**DDX6 – RNA helicase in Bos taurus**

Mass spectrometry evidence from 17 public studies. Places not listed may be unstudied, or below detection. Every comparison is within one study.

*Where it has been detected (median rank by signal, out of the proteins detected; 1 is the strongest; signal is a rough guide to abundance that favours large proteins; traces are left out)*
- 4-6 cell embryo — #100 of 1600 (1 study)
- 8-12 cell embryo — #160 of 1600 (1 study)
- embryo — #180 of 1700 (1 study)
- oocytes — #140 of 700 (2 studies, 97 to 190)
- granulosa cells — #420 of 4100 (1 study)
- anterior pituitary — #690 of 3800 (1 study)
- arcuate nucleus — #920 of 4300 (1 study)
- rumen epithelium — #960 of 3000 (1 study)
- testis — #1200 of 4400 (1 study)
- kidney — #1400 of 5200 (1 study)
- cumulus cells — #890 of 2100 (1 study)
- blastocyst — #930 of 2200 (2 studies, 650 to 1200)
- myoblasts — #1500 of 4800 (1 study)
- MDBK cells — #1300 of 3100 (1 study)
- MDBK cells (Bos taurus with Caprine alphaherpesvirus 1) — #1400 of 3100 (1 study)
- submandibular gland — #1400 of 3100 (1 study)

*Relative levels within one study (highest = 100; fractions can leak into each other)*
- 4-6 cell embryo 100, 8-12 cell embryo 74, blastocyst 27

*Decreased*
- blastocyst vs 8-12 cell stage — pools of 4 in vivo-developed embryos from Holstein donor cows — 2.4x (n=4)

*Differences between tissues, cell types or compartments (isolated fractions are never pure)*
- outer cortex region 1 vs outer cortex region 2 — insoluble fraction of lens cortex fiber cells from bovine lenses — 2.8x higher (n=4)
- ovarian cortex vs ovarian medulla — Bos taurus decellularized extracellular matrix — 1.6x higher (n=10)